== Nucleolar protein 11 (NOL11) in Sus scrofa ==

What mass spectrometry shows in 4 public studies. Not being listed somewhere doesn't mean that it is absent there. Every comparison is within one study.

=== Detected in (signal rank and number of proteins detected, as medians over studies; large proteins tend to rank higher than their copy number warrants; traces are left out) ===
- anterior pituitary cells — rank 2700 of 6400 (1 study)
- pancreatic ductal organoids — rank 3400 of 8300 (1 study)
- granulosa cells — rank 2300 of 3700 (2 studies, 2000 to 2600)